== SPCC1672.07 (U3 small nucleolar RNA-associated protein 21 homolog), Schizosaccharomyces pombe ==

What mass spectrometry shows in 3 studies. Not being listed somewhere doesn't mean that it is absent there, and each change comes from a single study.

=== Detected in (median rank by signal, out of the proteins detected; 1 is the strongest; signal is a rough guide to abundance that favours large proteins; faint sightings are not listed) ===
- cultured cells [rank 930 of 3000 (2 studies, 860 to 1000)]

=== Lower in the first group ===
- phosphate-free medium for 4 h vs before starvation, in Schizosaccharomyces pombe whole-cell lysates: 1.3-fold
- phosphate-free medium for 8 h vs before starvation, in Schizosaccharomyces pombe whole-cell lysates: 1.5-fold
- phosphate-free medium for 12 h vs before starvation, in Schizosaccharomyces pombe whole-cell lysates: 1.6-fold
- phosphate-free medium for 24 h vs before starvation, in Schizosaccharomyces pombe whole-cell lysates: 1.6-fold